Title: CELE_Y53G8AR.9 (C3H1-type domain-containing protein), Caenorhabditis elegans

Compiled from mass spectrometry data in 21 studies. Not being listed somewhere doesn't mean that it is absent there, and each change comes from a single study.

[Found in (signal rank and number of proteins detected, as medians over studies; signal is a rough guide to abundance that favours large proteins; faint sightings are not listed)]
• young adult	rank 1100 of 5200 (2 studies, 1000 to 1100)
• embryo	rank 640 of 1900 (1 study)
• gonad	rank 1100 of 2500 (1 study)
• whole organism	rank 1500 of 4100 (6 studies, 1200 to 2200)
• whole body	rank 1800 of 5100 (4 studies, 1300 to 2200)
• intestine	rank 1400 of 2100 (1 study)
• dauer larva	rank 1700 of 3100 (1 study)
• whole animal	rank 2200 of 5000 (3 studies, 1400 to 3300)
• larva	rank 1800 of 3300 (1 study)

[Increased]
• whole L1 larvae of Caenorhabditis elegans (wild type N2) | UV-B (60 mJ/cm2, 6 h) vs mock treatment | 1.7x (n=5)
• whole L1 larvae of Caenorhabditis elegans lin-52(n771) mutants | UV-B (60 mJ/cm2, 6 h) vs mock treatment | 1.6x (n=5)
• insoluble protein aggregates from Caenorhabditis elegans | day 6 vs day 0, wild type | 3.4x (n=3)

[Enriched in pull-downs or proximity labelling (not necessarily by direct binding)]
• streptavidin bead pull-downs from gravid adult Caenorhabditis elegans lysate | unmodified C RNA bait vs beads only | 3400x (n=3)
• oligo(dT) pull-downs from young adult wild-type Caenorhabditis elegans worms | UV-crosslinked vs non-crosslinked oligo(dT) capture, wild type | quantified only in WT crosslinked (n=2)
• oligo(dT) pull-downs from young adult vhl-1(ok161) mutant Caenorhabditis elegans worms | UV-crosslinked vs non-crosslinked oligo(dT) capture, vhl-1(ok161) mutant | 33x (n=2)

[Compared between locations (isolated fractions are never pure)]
• Caenorhabditis elegans | gonad vs intestine, single-worm tissue | 1.7x higher (n=6)